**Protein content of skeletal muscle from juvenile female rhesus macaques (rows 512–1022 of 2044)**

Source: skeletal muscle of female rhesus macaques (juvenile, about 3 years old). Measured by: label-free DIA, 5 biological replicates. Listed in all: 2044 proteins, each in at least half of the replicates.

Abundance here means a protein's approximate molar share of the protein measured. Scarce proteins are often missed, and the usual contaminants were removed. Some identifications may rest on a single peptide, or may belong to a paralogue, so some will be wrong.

  ANXA11 (Annexin) | 50 ppm
  FABP5 (Fatty acid binding protein 5) | 50 ppm
  RAC1 (small monomeric GTPase) | 50 ppm
  F7ERJ8 | 50 ppm
  PHPT1 (14 kDa phosphohistidine phosphatase) | 50 ppm
  IMPA1 (Inositol-1-monophosphatase) | 50 ppm
  HINT1 (Histidine triad nucleotide-binding protein 1) | 50 ppm
  EPHX1 (Epoxide hydrolase) | 50 ppm
  F7G7E5 | 50 ppm
  A0A1D5RDY2 | 50 ppm
  EGK_09942 (Perilipin-4) | 50 ppm
  A0A1D5Q1H1 | 50 ppm
  CAV1 (Caveolin-1) | 49 ppm
  F7D9J7 | 49 ppm
  HINT2 (Histidine triad nucleotide binding protein 2) | 49 ppm
  RPS4X (40S ribosomal protein S4) | 49 ppm
  TTR (Transthyretin) | 49 ppm
  GDI2 (Rab GDP dissociation inhibitor) | 48 ppm
  NUTF2 (Nuclear transport factor 2) | 48 ppm
  PSMA1 (Proteasome subunit alpha type) | 48 ppm
  PPP1CB (Serine/threonine-protein phosphatase) | 48 ppm
  HIBADH (3-hydroxyisobutyrate dehydrogenase) | 48 ppm
  CDA (Cytidine deaminase) | 48 ppm
  EGK_19051 (Junctophilin-1) | 48 ppm
  LOC697761 (EF-hand domain-containing protein) | 47 ppm
  LOC722929 (Tubulin beta chain) | 47 ppm
  EGK_05014 (Low molecular weight phosphotyrosine protein phosphatase) | 47 ppm
  CDH13 (Cadherin-13) | 47 ppm
  F7DKI0 (Ig-like domain-containing protein) | 47 ppm
  AKR1A1 (Aldo-keto reductase family 1 member A1) | 47 ppm
  NDUFB3 (NADH dehydrogenase [ubiquinone] 1 beta subcomplex subunit 3) | 46 ppm
  A0A1D5QST3 | 46 ppm
  ADSL (Adenylosuccinate lyase) | 45 ppm
  A0A1D5R8S9 | 45 ppm
  GPT (Alanine aminotransferase 1) | 45 ppm
  F7HQL2 | 45 ppm
  F6UVF4 | 45 ppm
  HNRNPK (Heterogeneous nuclear ribonucleoprotein K) | 45 ppm
  ETFA (Electron transfer flavoprotein subunit alpha) | 45 ppm
  F6QN95 | 44 ppm
  A0A1D5Q150 | 44 ppm
  UBA1 (Ubiquitin-like modifier-activating enzyme 1) | 44 ppm
  A0A1D5QZQ8 | 44 ppm
  SLC25A13 (Electrogenic aspartate/glutamate antiporter SLC25A13, mitochondrial) | 44 ppm
  MYOM3 (Myomesin-3) | 44 ppm
  PREP (Prolyl endopeptidase) | 43 ppm
  A0A1D5QD84 | 43 ppm
  A0A1D5QLX3 | 43 ppm
  SAMM50 (SAMM50 sorting and assembly machinery component) | 43 ppm
  A0A1D5QVT3 | 43 ppm
  ACOT13 (Acyl-coenzyme A thioesterase 13) | 42 ppm
  FAU (FAU ubiquitin like and ribosomal protein S30 fusion) | 42 ppm
  F7GZQ3 | 42 ppm
  LOC710110 (Tubulin alpha chain) | 42 ppm
  TIMM13 (Mitochondrial import inner membrane translocase subunit) | 42 ppm
  AK2 (Adenylate kinase 2, mitochondrial) | 41 ppm
  ACSS1 (Acetyl-coenzyme A synthetase) | 41 ppm
  CNDP1 (Cytosolic non-specific dipeptidase) | 41 ppm
  USP14 (Ubiquitin carboxyl-terminal hydrolase) | 41 ppm
  MRPS36 (28S ribosomal protein S36, mitochondrial) | 40 ppm
  A0A1D5R1N5 | 40 ppm
  RPLP2 (Large ribosomal subunit protein P2) | 40 ppm
  F6ZCC4 | 40 ppm
  ELOA (Large ribosomal subunit protein uL5) | 40 ppm
  CCT3 (T-complex protein 1 subunit gamma) | 40 ppm
  LRRC20 (Leucine rich repeat containing 20) | 40 ppm
  EGK_03108 (NADH dehydrogenase [ubiquinone] 1 alpha subcomplex subunit 6) | 40 ppm
  ACOT4 (palmitoyl-CoA hydrolase) | 39 ppm
  A0A1D5Q2C4 | 39 ppm
  F7D7L3 (Ig-like domain-containing protein) | 39 ppm
  F6ZLR4 | 39 ppm
  PRKAR1A (cAMP-dependent protein kinase type I-alpha regulatory subunit) | 39 ppm
  A0A1D5QGI9 | 38 ppm
  CACNA2D1 (Voltage-dependent calcium channel subunit alpha-2/delta-1) | 38 ppm
  A0A1D5QTZ3 | 38 ppm
  A0A1D5Q5K4 | 38 ppm
  DENR (Density-regulated protein) | 37 ppm
  COBL (Cordon-bleu WH2 repeat protein) | 37 ppm
  EGK_10578 (Delta(3,5)-Delta(2,4)-dienoyl-CoA isomerase, mitochondrial) | 37 ppm
  GFAP (Glial fibrillary acidic protein) | 37 ppm
  A0A1D5QZ96 | 37 ppm
  EGK_13111 (Adenine phosphoribosyltransferase) | 37 ppm
  EGK_07457 (UV excision repair protein RAD23) | 37 ppm
  IDH3G (Isocitrate dehydrogenase [NAD] subunit, mitochondrial) | 36 ppm
  NDUFV3 (NADH dehydrogenase [ubiquinone] flavoprotein 3, mitochondrial) | 36 ppm
  SLC25A10 (Mitochondrial dicarboxylate carrier) | 36 ppm
  AKR1E2 (1,5-anhydro-D-fructose reductase) | 36 ppm
  LOC106999718 (40S ribosomal protein S26) | 36 ppm
  F6SEH5 | 36 ppm
  LRPPRC (Leucine-rich PPR motif-containing protein, mitochondrial) | 36 ppm
  F6VS17 | 36 ppm
  PACSIN3 (Protein kinase C and casein kinase substrate in neurons 3) | 35 ppm
  GBF1 (Golgi-specific brefeldin A-resistance guanine nucleotide exchange factor 1) | 35 ppm
  EGK_03116 (NADH-cytochrome b5 reductase) | 35 ppm
  GSTM3 (Glutathione S-transferase) | 35 ppm
  ST13 (ST13 Hsp70 interacting protein) | 35 ppm
  SGCD (Sarcoglycan delta) | 35 ppm
  UFD1 (Ubiquitin recognition factor in ER associated degradation 1) | 35 ppm
  A0A1D5Q750 | 35 ppm
  PTGR2 (Prostaglandin reductase 2) | 35 ppm
  RAB6A (small monomeric GTPase) | 35 ppm
  NDUFA11 (NADH dehydrogenase [ubiquinone] 1 alpha subcomplex subunit 11) | 35 ppm
  FIS1 (Claudin) | 35 ppm
  RPS8 (40S ribosomal protein S8) | 34 ppm
  F7HS46 | 34 ppm
  RAB12 (Ras-related protein Rab-12) | 34 ppm
  TUBA8 (Tubulin alpha chain) | 34 ppm
  EGK_02392 (Junctophilin-2) | 34 ppm
  A0A1D5RAS1 | 34 ppm
  PSMB2 (Proteasome subunit beta) | 34 ppm
  H9H2V9 (Ig-like domain-containing protein) | 34 ppm
  SGCA (Sarcoglycan alpha) | 34 ppm
  RPL29 (60S ribosomal protein L29) | 34 ppm
  A0A1D5Q2L0 | 34 ppm
  Q6IUG3 (glyceraldehyde-3-phosphate dehydrogenase (phosphorylating)) | 33 ppm
  FITM1 (Fat storage-inducing transmembrane protein 1) | 33 ppm
  ACO1 (Cytoplasmic aconitate hydratase) | 33 ppm
  IAH1 (Isoamyl acetate-hydrolyzing esterase 1 homolog) | 33 ppm
  F7CSP8 | 33 ppm
  A0A0H4LDQ5 (Immunglobulin light chain variable region) | 33 ppm
  RPS3 (Small ribosomal subunit protein uS3) | 33 ppm
  F6PV37 | 33 ppm
  NOL3 (Nucleolar protein 3) | 33 ppm
  COMT (Catechol O-methyltransferase) | 33 ppm
  MAP4 (Microtubule-associated protein) | 32 ppm
  COQ3 (Ubiquinone biosynthesis O-methyltransferase, mitochondrial) | 32 ppm
  A0A1D5Q5N4 | 32 ppm
  A0A1D5Q3C5 | 32 ppm
  ALDH1L2 (10-formyltetrahydrofolate dehydrogenase) | 32 ppm
  SCCPDH (Saccharopine dehydrogenase-like oxidoreductase) | 32 ppm
  EGK_19806 (Myopalladin) | 32 ppm
  HNRNPU (Heterogeneous nuclear ribonucleoprotein U) | 32 ppm
  A0A1D5QMG1 | 32 ppm
  GRB2 (Growth factor receptor-bound protein 2) | 32 ppm
  ND6 (NADH-ubiquinone oxidoreductase chain 6) | 32 ppm
  LOC106996346 (Small ribosomal subunit protein uS2) | 32 ppm
  A0A1D5RJF7 | 32 ppm
  UBR4 (Ubiquitin protein ligase E3 component n-recognin 4) | 32 ppm
  CAT (Catalase) | 31 ppm
  A0A1D5QL29 | 31 ppm
  GSTK1 (Glutathione S-transferase kappa) | 31 ppm
  TXNDC17 (Thioredoxin domain-containing protein 17) | 31 ppm
  CAMK2D (calcium/calmodulin-dependent protein kinase) | 31 ppm
  HSPA4 (Heat shock 70 kDa protein 4) | 30 ppm
  CACNA1S (Voltage-dependent L-type calcium channel subunit alpha) | 30 ppm
  COA6 (Cytochrome c oxidase assembly factor 6 homolog) | 30 ppm
  MTR (Methionine synthase) | 30 ppm
  FGB (Fibrinogen beta chain) | 30 ppm
  F6WR41 | 30 ppm
  MAOA (Amine oxidase) | 30 ppm
  F6WA43 (Uncharacterized protein) | 30 ppm
  EGK_02625 (Mitochondrial antiviral-signaling protein) | 30 ppm
  IVD (Isovaleryl-CoA dehydrogenase, mitochondrial) | 30 ppm
  EGK_18628 (Ig-like domain-containing protein) | 30 ppm
  COQ6 (Ubiquinone biosynthesis monooxygenase COQ6, mitochondrial) | 29 ppm
  EGK_19091 (Carbonic anhydrase) | 29 ppm
  ILVBL (2-hydroxyacyl-CoA lyase 2) | 29 ppm
  A0A1D5Q9I3 | 29 ppm
  TGM2 (Protein-glutamine gamma-glutamyltransferase 2) | 29 ppm
  FRMD3 (FERM domain-containing protein 3) | 29 ppm
  CSTB (Cystatin-B) | 29 ppm
  FHOD1 (FH1/FH2 domain-containing protein 1) | 29 ppm
  LOC106995770 (SSX family member 7) | 29 ppm
  ME1 (Malic enzyme) | 29 ppm
  A0A1D5QDF2 | 29 ppm
  PSMA5 (Proteasome subunit alpha type) | 29 ppm
  A0A1D5R456 | 29 ppm
  EGK_14778 (Small ribosomal subunit protein uS13) | 29 ppm
  PACSIN2 (ADP ribosylation factor GTPase activating protein 3) | 29 ppm
  USP5 (Ubiquitin carboxyl-terminal hydrolase) | 29 ppm
  A0A1D5Q6M9 | 28 ppm
  H1-4 (H1.4 linker histone, cluster member) | 28 ppm
  ANO1 (Anoctamin) | 28 ppm
  P4HB (Protein disulfide-isomerase) | 28 ppm
  GC (Vitamin D-binding protein) | 28 ppm
  A0A1D5R005 | 28 ppm
  SUCLG2 (succinate--CoA ligase (GDP-forming)) | 28 ppm
  F7CZD6 | 28 ppm
  RPL27 (60S ribosomal protein L27) | 28 ppm
  F2 (Prothrombin) | 27 ppm
  A0A1D5Q0B2 | 27 ppm
  PSMB4 (Proteasome subunit beta) | 27 ppm
  F7FEL4 | 27 ppm
  MAP3K20 (Mitogen-activated protein kinase kinase kinase 20) | 27 ppm
  F7HEE4 | 27 ppm
  F6PU89 | 27 ppm
  SPEG (Striated muscle enriched protein kinase) | 27 ppm
  ENDOD1 (Endonuclease domain containing 1) | 27 ppm
  RAB10 (small monomeric GTPase) | 27 ppm
  PPP2R1A (Protein phosphatase 2 scaffold subunit Aalpha) | 27 ppm
  CALR (Calreticulin) | 27 ppm
  EGK_16633 (Cardiomyopathy-associated protein 5) | 27 ppm
  A0A1D5QDQ9 | 27 ppm
  THEM4 (Acyl-coenzyme A thioesterase THEM4) | 27 ppm
  TAGLN (Transgelin) | 26 ppm
  A0A1D5RDG0 | 26 ppm
  EGK_06285 (Mitochondrial carrier homolog 2) | 26 ppm
  NRAP (Nebulin-related-anchoring protein) | 26 ppm
  CCT4 (T-complex protein 1 subunit delta) | 26 ppm
  ELOC (Elongin-C) | 26 ppm
  PABPC4 (Polyadenylate-binding protein) | 26 ppm
  GLRX3 (Glutaredoxin-3) | 26 ppm
  RPS16 (Small ribosomal subunit protein uS9) | 26 ppm
  DCAF6 (DDB1- and CUL4-associated factor 6) | 26 ppm
  MTHFD1 (C-1-tetrahydrofolate synthase, cytoplasmic) | 26 ppm
  CDC42 (Cell division control protein 42 homolog) | 26 ppm
  S100A4 (Protein S100) | 26 ppm
  DCTN2 (Dynactin subunit 2) | 26 ppm
  PPP3CA (Serine/threonine-protein phosphatase) | 26 ppm
  PDIA3 (Protein disulfide-isomerase) | 26 ppm
  GPX4 (Glutathione peroxidase) | 25 ppm
  EGK_04932 (Collagen alpha-3(VI) chain) | 25 ppm
  TST (Sulfurtransferase) | 25 ppm
  RPN1 (Dolichyl-diphosphooligosaccharide--protein glycosyltransferase subunit 1) | 25 ppm
  F6R8C7 | 25 ppm
  RPL12 (Large ribosomal subunit protein uL11) | 25 ppm
  CCT8 (T-complex protein 1 subunit theta) | 25 ppm
  DNAJB4 (DnaJ heat shock protein family (Hsp40) member B4) | 25 ppm
  HSPA2 (Heat shock-related 70 kDa protein 2) | 25 ppm
  DUSP13B (Dual specificity protein phosphatase 13B) | 25 ppm
  G7MS41 | 25 ppm
  PDCD5 (Programmed cell death protein 5) | 25 ppm
  GDI1 (Rab GDP dissociation inhibitor) | 25 ppm
  A0A1D5RGU6 | 25 ppm
  RPS19 (Small ribosomal subunit protein eS19) | 25 ppm
  WFS1 (Wolframin) | 25 ppm
  EGK_17174 (Guanidino acid hydrolase, mitochondrial) | 25 ppm
  PLIN4 (Perilipin 4) | 24 ppm
  ERP29 (Endoplasmic reticulum resident protein 29) | 24 ppm
  RPL30 (Large ribosomal subunit protein eL30) | 24 ppm
  PTGES3 (Prostaglandin E synthase 3) | 24 ppm
  EEF1A1 (Elongation factor 1-alpha) | 24 ppm
  COL15A1 (Collagen alpha-1(XV) chain) | 24 ppm
  MPI (Mannose-6-phosphate isomerase) | 24 ppm
  RPS13 (Small ribosomal subunit protein uS15) | 24 ppm
  PRKAA1 (5'-AMP-activated protein kinase catalytic subunit alpha-1) | 24 ppm
  CYB5B (Cytochrome b5 type B) | 24 ppm
  GET3 (Guided entry of tail-anchored proteins factor 3, ATPase) | 24 ppm
  LOC700393 (Actin, cytoplasmic 1) | 24 ppm
  GRHPR (Glyoxylate reductase/hydroxypyruvate reductase) | 24 ppm
  SYNPO (Synaptopodin isoform B) | 24 ppm
  A0A1D5Q507 | 24 ppm
  MCTS1 (Malignant T-cell-amplified sequence) | 24 ppm
  KARS (Lysine--tRNA ligase) | 24 ppm
  PIN1 (Peptidyl-prolyl cis-trans isomerase) | 24 ppm
  A0A1D5QR26 | 24 ppm
  LNPK (Endoplasmic reticulum junction formation protein lunapark) | 24 ppm
  EGK_19256 (Transmembrane protein 65) | 24 ppm
  TMED4 (Transmembrane emp24 domain-containing protein 4) | 23 ppm
  OXCT1 (Succinyl-CoA:3-ketoacid-coenzyme A transferase) | 23 ppm
  ALDH1A1 (aldehyde dehydrogenase (NAD(+))) | 23 ppm
  F7GNS6 | 23 ppm
  EGK_12957 (Peptidase S1 domain-containing protein) | 23 ppm
  DDX3X (RNA helicase) | 23 ppm
  PSMD14 (26S proteasome non-ATPase regulatory subunit 14) | 23 ppm
  HNRNPA1 (Heteroous nuclear ribonucleoprotein A1) | 23 ppm
  A0A1D5QF56 | 23 ppm
  GGCT (Gamma-glutamylcyclotransferase) | 23 ppm
  H2AZ1 (Histone H2A) | 23 ppm
  SERPINB6 (Serpin B6) | 23 ppm
  MLEC (Malectin) | 22 ppm
  EGK_14818 (Ribosomal protein) | 22 ppm
  PCBD1 (Pterin-4-alpha-carbinolamine dehydratase) | 22 ppm
  IARS2 (Isoleucine--tRNA ligase, mitochondrial) | 22 ppm
  F7AUH0 (Proline rich 33) | 22 ppm
  A0A1D5QAJ7 | 22 ppm
  F7DWN8 (Isochorismatase domain containing 2) | 22 ppm
  EGK_16177 (Fibrinogen gamma chain) | 22 ppm
  A0A1D5QUX5 | 22 ppm
  FAM162A (Protein FAM162A) | 22 ppm
  LMNB2 (Lamin-B2) | 22 ppm
  GLUD1 (Glutamate dehydrogenase 1, mitochondrial) | 22 ppm
  A0A1D5RF14 | 22 ppm
  BCAP31 (B-cell receptor-associated protein) | 21 ppm
  A0A1D5QKU6 | 21 ppm
  RPL38 (Large ribosomal subunit protein eL38) | 21 ppm
  SETD7 (Histone-lysine N-methyltransferase SETD7) | 21 ppm
  SNX3 (Sorting nexin-3) | 21 ppm
  F7H864 | 21 ppm
  A0A1D5Q9Z0 | 21 ppm
  PSMA4 (Proteasome subunit alpha type) | 21 ppm
  A0A1D5QN55 | 21 ppm
  F6UG50 | 21 ppm
  A0A1D5QUA3 | 21 ppm
  F6WUA2 | 21 ppm
  C1QBP (Complement component 1 Q subcomponent-binding protein, mitochondrial) | 21 ppm
  RPS2 (Small ribosomal subunit protein uS5) | 21 ppm
  DYNLRB1 (Dynein light chain roadblock) | 21 ppm
  HNRNPD (Heterogeneous nuclear ribonucleoprotein D0) | 21 ppm
  TWF2 (Twinfilin actin binding protein 2) | 21 ppm
  GBE1 (1,4-alpha-glucan-branching enzyme) | 21 ppm
  F6Z534 | 21 ppm
  NDUFB6 (NADH dehydrogenase [ubiquinone] 1 beta subcomplex subunit 6) | 21 ppm
  BCAT2 (Branched-chain-amino-acid aminotransferase) | 21 ppm
  FAHD2A (Fumarylacetoacetate hydrolase domain containing 2A) | 21 ppm
  F6YW79 | 21 ppm
  CISD2 (CDGSH iron-sulfur domain-containing protein 2) | 21 ppm
  RPL5 (Large ribosomal subunit protein uL18) | 21 ppm
  RTN4IP1 (NAD(P)H oxidoreductase RTN4IP1, mitochondrial) | 20 ppm
  TBC1D13 (TBC1 domain family member 13) | 20 ppm
  BLVRA (Biliverdin reductase A) | 20 ppm
  DST (Dystonin) | 20 ppm
  PSMB5 (Proteasome subunit beta) | 20 ppm
  CACYBP (Calcyclin-binding protein) | 20 ppm
  A0A1D5QNC7 | 20 ppm
  MBP (Myelin basic protein) | 20 ppm
  LOC706087 (40S ribosomal protein S12) | 20 ppm
  UBE2M (NEDD8-conjugating enzyme UBC12) | 20 ppm
  PSMF1 (Proteasome inhibitor PI31 subunit) | 20 ppm
  GPX1 (Glutathione peroxidase) | 20 ppm
  DDAH1 (Dimethylarginine dimethylaminohydrolase 1) | 20 ppm
  A0A1D5QQM1 | 20 ppm
  COPS8 (COP9 signalosome complex subunit 8) | 20 ppm
  F6RSH7 | 20 ppm
  TALDO1 (Transaldolase) | 20 ppm
  GNAI2 (Guanine nucleotide-binding protein G(i) subunit alpha-2) | 20 ppm
  G7MXQ7 | 20 ppm
  HNRNPH1 (Heteroous nuclear ribonucleoprotein H1) | 20 ppm
  F7HMC9 | 20 ppm
  RPL32 (Ribosomal protein L32) | 20 ppm
  BANF1 (Barrier-to-autointegration factor) | 20 ppm
  GPX3 (Glutathione peroxidase) | 20 ppm
  EGK_14023 (Nicotinamide phosphoribosyltransferase) | 19 ppm
  F6VZ47 | 19 ppm
  SNTB1 (Beta-1-syntrophin) | 19 ppm
  BCL2L13 (BCL2 like 13) | 19 ppm
  CAPN2 (Calpain-2 catalytic subunit) | 19 ppm
  RPL7A (60S ribosomal protein L7a) | 19 ppm
  F7FFN3 | 19 ppm
  ETFDH (Electron transfer flavoprotein-ubiquinone oxidoreductase) | 19 ppm
  F7HAK4 | 19 ppm
  GLS (glutaminase) | 19 ppm
  A0A1D5Q8V1 | 19 ppm
  LDHD (Probable D-lactate dehydrogenase, mitochondrial) | 19 ppm
  A0A1D5REY6 | 19 ppm
  SIRT5 (NAD-dependent protein deacylase sirtuin-5, mitochondrial) | 19 ppm
  OXSR1 (Serine/threonine-protein kinase OSR1) | 19 ppm
  RHOA (Ras homolog family member A) | 19 ppm
  F7GMW9 | 19 ppm
  HBS1L (HBS1-like protein) | 19 ppm
  PPIB (Peptidyl-prolyl cis-trans isomerase) | 19 ppm
  FXR1 (RNA-binding protein FXR1) | 19 ppm
  H9ERY2 | 18 ppm
  A0A1D5QG35 | 18 ppm
  TOM1 (Target of myb1 membrane trafficking protein) | 18 ppm
  DTD1 (D-aminoacyl-tRNA deacylase) | 18 ppm
  SQOR (Sulfide:quinone oxidoreductase, mitochondrial) | 18 ppm
  A0A1D5Q1J8 | 18 ppm
  COPS7A (COP9 signalosome complex subunit 7a) | 18 ppm
  A0A1D5QXZ1 | 18 ppm
  EGK_14010 (26S proteasome regulatory subunit 7) | 18 ppm
  COL6A6 (Collagen type VI alpha 6 chain) | 18 ppm
  A0A1D5R424 | 18 ppm
  EIF2S1 (Eukaryotic translation initiation factor 2 subunit 1) | 18 ppm
  F6STY8 | 18 ppm
  NUDT3 (Small ribosomal subunit protein eS10) | 18 ppm
  FAM98A (Family with sequence similarity 98 member A) | 18 ppm
  PFKFB1 (6-phosphofructo-2-kinase/fructose-2,6-biphosphatase 1) | 18 ppm
  FGA (Fibrinogen alpha chain) | 18 ppm
  A0A1D5RA11 | 18 ppm
  EGK_20887 (Lysosome-associated membrane glycoprotein 2) | 18 ppm
  ALDH3A2 (Aldehyde dehydrogenase) | 18 ppm
  PPA1 (Inorganic pyrophosphatase) | 18 ppm
  PSMB7 (Proteasome subunit beta) | 18 ppm
  APOA2 (Apolipoprotein A-II) | 18 ppm
  MYL9 (Myosin light chain 9) | 18 ppm
  A0A1D5Q585 | 18 ppm
  TF (Serotransferrin) | 18 ppm
  HECTD1 (E3 ubiquitin-protein ligase) | 18 ppm
  CCT7 (T-complex protein 1 subunit eta) | 18 ppm
  EGK_20242 (Hydroxyacyl-CoA dehydrogenase trifunctional multienzyme complex subunit beta) | 18 ppm
  TCP1 (T-complex protein 1 subunit alpha) | 18 ppm
  PAFAH1B1 (Platelet-activating factor acetylhydrolase IB subunit alpha) | 18 ppm
  A0A1D5QRL3 | 18 ppm
  LRRC39 (Leucine-rich repeat-containing protein 39) | 18 ppm
  EGK_04078 (Leukotriene A(4) hydrolase) | 17 ppm
  F7GKI2 | 17 ppm
  A0A1D5QN88 | 17 ppm
  UBR3 (E3 ubiquitin-protein ligase) | 17 ppm
  F7H802 | 17 ppm
  NDUFB7 (NADH dehydrogenase [ubiquinone] 1 beta subcomplex subunit 7) | 17 ppm
  NAPA (Alpha-soluble NSF attachment protein) | 17 ppm
  EGK_12449 (DnaJ homolog subfamily A member 3, mitochondrial) | 17 ppm
  ERICH3 (Quinone oxidoreductase) | 17 ppm
  RTRAF (RNA transcription, translation and transport factor protein) | 17 ppm
  LMO7 (LIM domain 7) | 17 ppm
  MAP2K6 (mitogen-activated protein kinase kinase) | 17 ppm
  EIF6 (Eukaryotic translation initiation factor 6) | 17 ppm
  EPRS1 (Glutamyl-prolyl-tRNA synthetase 1) | 17 ppm
  FKBP2 (peptidylprolyl isomerase) | 17 ppm
  LETM1 (Mitochondrial proton/calcium exchanger protein) | 17 ppm
  APOOL (MICOS complex subunit) | 17 ppm
  A0A1D5Q612 | 17 ppm
  F7EZT6 | 17 ppm
  CLTC (Clathrin heavy chain) | 17 ppm
  TGFBI (Transforming growth factor-beta-induced protein ig-h3) | 17 ppm
  CZIB (CXXC motif containing zinc binding protein) | 17 ppm
  PIERCE1 (Piercer of microtubule wall 1) | 17 ppm
  H9H302 (Immunoglobulin lambda variable 3-9) | 17 ppm
  FUNDC2 (FUN14 domain-containing protein 2) | 17 ppm
  PSMA3 (Proteasome subunit alpha type) | 17 ppm
  DYNC1H1 (Cytoplasmic dynein 1 heavy chain 1) | 17 ppm
  SYPL1 (Synaptophysin like 1) | 17 ppm
  DPYSL3 (Dihydropyrimidinase like 3) | 17 ppm
  IMPA2 (Inositol-1-monophosphatase) | 17 ppm
  RAB7A (Ras-related protein Rab-7a) | 16 ppm
  MAPRE3 (Microtubule-associated protein RP/EB family member 3) | 16 ppm
  CSDA (DNA-binding protein A isoform b) | 16 ppm
  SPR (Sepiapterin reductase) | 16 ppm
  STAC3 (SH3 and cysteine-rich domain-containing protein 3) | 16 ppm
  CAND1 (Cullin associated and neddylation dissociated 1) | 16 ppm
  EGK_08188 (Dehydrogenase/reductase SDR family member 7C) | 16 ppm
  DCUN1D2 (Defective in cullin neddylation 1 domain containing 2) | 16 ppm
  GLUL (Glutamine synthetase) | 16 ppm
  CA1 (Carbonic anhydrase) | 16 ppm
  FKBP1A (peptidylprolyl isomerase) | 16 ppm
  A0A1D5QS47 | 16 ppm
  A0A1D5QW32 | 16 ppm
  NARS1 (Asparagine--tRNA ligase, cytoplasmic) | 16 ppm
  A0A1D5QVT4 | 16 ppm
  NEK7 (NEK6-subfamily protein kinase) | 16 ppm
  HDHD2 (Haloacid dehalogenase-like hydrolase domain-containing protein 2) | 16 ppm
  EGK_11172 (Ig-like domain-containing protein) | 16 ppm
  PSMD6 (26S proteasome non-ATPase regulatory subunit 6) | 16 ppm
  EGK_11809 (Histidine-rich glycoprotein) | 16 ppm
  GCDH (Glutaryl-CoA dehydrogenase, mitochondrial) | 16 ppm
  OVGP1 (Methylosome protein WDR77) | 16 ppm
  RRAS (RAS related) | 16 ppm
  PSMC6 (26S proteasome regulatory subunit 10B) | 16 ppm
  PDCD6IP (Programmed cell death 6-interacting protein) | 16 ppm
  PRKACB (cAMP-dependent protein kinase) | 16 ppm
  NIPSNAP3B (Nipsnap homolog 3B) | 16 ppm
  PTGES3L (Alanyl-tRNA editing protein Aarsd1) | 16 ppm
  COX7C (Cytochrome c oxidase subunit 7C, mitochondrial) | 16 ppm
  A0A0H4LHQ8 (Immunglobulin light chain variable region) | 16 ppm
  PGK2 (Phosphoglycerate kinase) | 16 ppm
  MTX2 (Metaxin-2) | 16 ppm
  EDF1 (Endothelial differentiation-related factor 1) | 16 ppm
  CBR4 (3-oxoacyl-[acyl-carrier-protein] reductase) | 16 ppm
  GARS1 (Glycine--tRNA ligase) | 16 ppm
  A0A1D5R6H8 | 15 ppm
  EGK_09507 (AFG3-like protein 2) | 15 ppm
  RPL23 (Large ribosomal subunit protein uL14) | 15 ppm
  DNM1L (Dynamin-1-like protein) | 15 ppm
  A0A1D5QFW0 | 15 ppm
  PLGRKT (Plasminogen receptor with a C-terminal lysine) | 15 ppm
  LMOD3 (Leiomodin-3) | 15 ppm
  DNPEP (Aspartyl aminopeptidase) | 15 ppm
  MAOB (Amine oxidase) | 15 ppm
  F7CVE8 | 15 ppm
  RARS1 (Arginine--tRNA ligase, cytoplasmic) | 15 ppm
  EGK_04008 (CCHC-type domain-containing protein) | 15 ppm
  TRIP10 (Thyroid hormone receptor interactor 10) | 15 ppm
  PSMC5 (26S proteasome regulatory subunit 8) | 15 ppm
  AK3 (Adenylate kinase 3) | 15 ppm
  A0A1D5Q7J2 | 15 ppm
  HACD1 (Very-long-chain (3R)-3-hydroxyacyl-CoA dehydratase) | 15 ppm
  PRKAA2 (5'-AMP-activated protein kinase catalytic subunit alpha-2) | 15 ppm
  EGK_18824 (Glutathione reductase) | 15 ppm
  TXNL1 (Thioredoxin-like protein 1) | 15 ppm
  CMC2 (COX assembly mitochondrial protein) | 15 ppm
  ND1 (NADH-ubiquinone oxidoreductase chain 1) | 15 ppm
  PBXIP1 (Pre-B-cell leukemia transcription factor-interacting protein 1) | 15 ppm
  ARHGDIA (Rho GDP-dissociation inhibitor 1) | 15 ppm
  A0A1D5Q4T6 | 15 ppm
  NDUFB1 (NADH dehydrogenase [ubiquinone] 1 beta subcomplex subunit 1) | 15 ppm
  PNPO (Pyridoxine-5'-phosphate oxidase) | 15 ppm
  LACTB (Serine beta-lactamase-like protein LACTB, mitochondrial) | 15 ppm
  A0A1D5Q6D6 | 15 ppm
  CALD1 (Caldesmon 1) | 15 ppm
  F7CQL1 | 15 ppm
  A0A1D5Q9M8 | 15 ppm
  A0A1D5R4U5 | 15 ppm
  EGK_15727 (DUF4585 domain-containing protein) | 15 ppm
  SRSF1 (Serine/arginine-rich splicing factor 1) | 15 ppm
  SMTNL2 (Smoothelin like 2) | 15 ppm
  DNAJC19 (Mitochondrial import inner membrane translocase subunit TIM14) | 15 ppm
  A0A1D5QW22 | 15 ppm
  CAB39 (Calcium-binding protein 39) | 15 ppm
  IDH3B (Isocitrate dehydrogenase [NAD] subunit, mitochondrial) | 15 ppm
  F6U3G9 | 15 ppm
  SPTBN1 (Spectrin beta chain) | 15 ppm
  DTNA (Dystrobrevin) | 15 ppm
  DERL1 (Derlin) | 14 ppm
  MRPL37 (Large ribosomal subunit protein mL37) | 14 ppm
  TMT1A (Thiol methyltransferase 1A) | 14 ppm
  EGK_07119 (Isobutyryl-CoA dehydrogenase, mitochondrial) | 14 ppm
  COL18A1 (Collagen alpha-1(XVIII) chain isoform 2) | 14 ppm
  F7F059 | 14 ppm
  HNRNPDL (Heterogeneous nuclear ribonucleoprotein D-like) | 14 ppm
  PRDX4 (thioredoxin-dependent peroxiredoxin) | 14 ppm
  NUBP1 (Cytosolic Fe-S cluster assembly factor NUBP1) | 14 ppm
  A0A1D5RC94 | 14 ppm
  F7F0H8 | 14 ppm
  A0A1D5QWN7 | 14 ppm
  RPS11 (Small ribosomal subunit protein uS17) | 14 ppm
  F7HHF9 (26S proteasome regulatory subunit 4) | 14 ppm
  EGK_13538 (Uncharacterized protein) | 14 ppm
  AMBP (Protein AMBP) | 14 ppm
  EGK_12751 (Phosphorylase b kinase regulatory subunit) | 14 ppm
  CRKL (Crk-like protein) | 14 ppm
  CDC37 (Hsp90 co-chaperone Cdc37) | 14 ppm
  RAB2A (small monomeric GTPase) | 14 ppm
  A0A1D5Q1M9 | 14 ppm
  EGK_04303 (CAP-Gly domain-containing protein) | 14 ppm
  A0A1D5R8R8 | 14 ppm
  HSDL2 (Hydroxysteroid dehydrogenase-like protein 2) | 14 ppm
  NCAPD2 (Condensin complex subunit 1) | 14 ppm
  EPM2A (EPM2A glucan phosphatase, laforin) | 14 ppm
  UBA6 (Ubiquitin-like modifier-activating enzyme 6) | 14 ppm
  PSMD4 (26S proteasome non-ATPase regulatory subunit 4) | 14 ppm